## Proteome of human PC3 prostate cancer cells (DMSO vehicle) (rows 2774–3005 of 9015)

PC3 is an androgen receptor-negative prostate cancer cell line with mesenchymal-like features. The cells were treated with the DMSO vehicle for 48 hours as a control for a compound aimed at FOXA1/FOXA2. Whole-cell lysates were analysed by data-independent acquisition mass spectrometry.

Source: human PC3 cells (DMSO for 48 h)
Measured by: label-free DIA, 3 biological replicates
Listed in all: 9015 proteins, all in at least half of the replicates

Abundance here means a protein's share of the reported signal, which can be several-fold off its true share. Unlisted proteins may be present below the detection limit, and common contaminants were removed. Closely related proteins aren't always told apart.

rank,gene,share (ppm)
2774,KIF2A,57
2775,UBAP2,57
2776,ATG16L1,57
2777,CCAR1,57
2778,EDF1,57
2779,ZFAND1,57
2780,HMGA2,57
2781,PHF6,57
2782,CDK16,57
2783,HCCS,57
2784,TIGAR,57
2785,FANCD2,57
2786,ITPK1,57
2787,RDH10,57
2788,INTS4,57
2789,FOXRED1,57
2790,SHPK,57
2791,FBXL18,57
2792,MED25,57
2793,R3HDM4,57
2794,CRELD2,57
2795,SPG21,57
2796,OTUD6B,57
2797,STAG2,57
2798,ATRX,57
2799,ZCCHC8,57
2800,ABCD1,57
2801,NFIC,56
2802,NCAPG,56
2803,PPP4R3A,56
2804,TBCC,56
2805,LYPLA2,56
2806,NXF1,56
2807,ALG5,56
2808,COG7,56
2809,SMNDC1,56
2810,TBC1D10B,56
2811,CLPP,56
2812,TOR1AIP1,56
2813,SEPTIN8,56
2814,AMPD2,56
2815,RTKN,56
2816,CHMP7,56
2817,DBT,56
2818,CCDC86,56
2819,CTU2,56
2820,SH3KBP1,56
2821,ALAD,56
2822,RASA1,56
2823,OSBPL1A,56
2824,UBL5,56
2825,NFIB,56
2826,CNOT10,56
2827,DCAKD,56
2828,TBC1D9B,56
2829,ERAL1,56
2830,GOLGA7,56
2831,ABCB7,56
2832,RBFOX2,56
2833,WASH3P/WASH2P,55
2834,CLASP2,55
2835,ARL1,55
2836,ERGIC3,55
2837,TBL1XR1,55
2838,PPIE,55
2839,COMMD3,55
2840,POFUT2,55
2841,TMED2,55
2842,FAM98A,55
2843,PARP2,55
2844,LARP4B,55
2845,EIPR1,55
2846,IST1,55
2847,NEDD4,55
2848,UBA3,55
2849,GNG2,55
2850,INPP5K,55
2851,WDR13,55
2852,ACSS2,55
2853,TIMP1,55
2854,HMGCL,55
2855,UCK2,55
2856,FAM91A1,55
2857,TMEM43,55
2858,FERMT1,55
2859,CYB5R1,55
2860,MAP2K3,55
2861,VWA8,55
2862,HTRA2,55
2863,STX7,55
2864,ELOVL1,55
2865,INTS5,54
2866,FLOT2,54
2867,ACAP2,54
2868,RCOR1,54
2869,UBAP1,54
2870,WDCP,54
2871,AAGAB,54
2872,WDR70,54
2873,MVK,54
2874,THUMPD3,54
2875,GSK3A,54
2876,SEMA4B,54
2877,MED30,54
2878,TRIM47,54
2879,PGGT1B,54
2880,MRPL16,54
2881,TFIP11,54
2882,MAD2L1,54
2883,CIAPIN1,54
2884,CLIP1,54
2885,IMPDH1,54
2886,RIPK1,54
2887,ALDH4A1,54
2888,PTRHD1,54
2889,STAT2,54
2890,ACSF2,54
2891,SLC25A1,54
2892,AGPAT1,54
2893,CDKAL1,54
2894,RPRD2,54
2895,RABGGTA,54
2896,ARFGAP2,54
2897,TKFC,54
2898,PCBD1,54
2899,MPST,54
2900,UQCRQ,54
2901,URM1,54
2902,FN3K,54
2903,ARHGAP17,53
2904,PXK,53
2905,UTRN,53
2906,LRP10,53
2907,POGLUT1,53
2908,DDX28,53
2909,MRPL10,53
2910,TRIM56,53
2911,NOP16,53
2912,CSTF1,53
2913,PPT1,53
2914,NHP2,53
2915,WDR44,53
2916,SNX5,53
2917,MAGT1,53
2918,PRUNE2,53
2919,MRPL18,53
2920,ERRFI1,53
2921,QDPR,53
2922,UBE2R2,53
2923,RHOT1,53
2924,XPO4,53
2925,DDX59,53
2926,PPP5C,53
2927,MBLAC2,53
2928,PC,53
2929,ATP13A1,53
2930,LPCAT4,53
2931,HLA-C,53
2932,ASAP2,53
2933,FAM98C,53
2934,MRPL27,53
2935,WDR18,53
2936,PPP1R9B,53
2937,SMARCD2,52
2938,SIN3A,52
2939,STEEP1,52
2940,NF2,52
2941,PRKCD,52
2942,ETNK1,52
2943,ANAPC4,52
2944,PTPN23,52
2945,PML,52
2946,EPN2,52
2947,MPRIP,52
2948,POLR1E,52
2949,BACC1,52
2950,HELZ,52
2951,RPAP3,52
2952,VPS33A,52
2953,ATP9A,52
2954,ST3GAL1,52
2955,GSTCD,52
2956,TRIM26,52
2957,PIP4K2A,52
2958,MRPL49,52
2959,NLRX1,52
2960,TRAPPC9,52
2961,DEGS1,52
2962,H1-0,52
2963,POLR3A,52
2964,LSG1,52
2965,ILKAP,52
2966,GOLGA4,51
2967,TP53I3,51
2968,VPS25,51
2969,CKMT1A,51
2970,GLE1,51
2971,USP16,51
2972,MELTF,51
2973,ASAP1,51
2974,GNL3L,51
2975,TXLNG,51
2976,SNX8,51
2977,IFIT5,51
2978,CSNK2A2,51
2979,RRAGA,51
2980,RAB9A,51
2981,MRPL43,51
2982,CORO7,51
2983,ZFR,51
2984,MRPS31,51
2985,MROH1,51
2986,STK38,51
2987,RPP30,51
2988,LRRC14,51
2989,RABGAP1,51
2990,RB1,51
2991,ABHD6,51
2992,CAMK2D,51
2993,GOPC,51
2994,SH3GLB1,51
2995,EPCAM,51
2996,MB21D2,51
2997,SNX6,50
2998,PNPLA6,50
2999,HSPA13,50
3000,PPP2R1B,50
3001,ANLN,50
3002,RIPK2,50
3003,INPPL1,50
3004,TASOR,50
3005,DNAJC3,50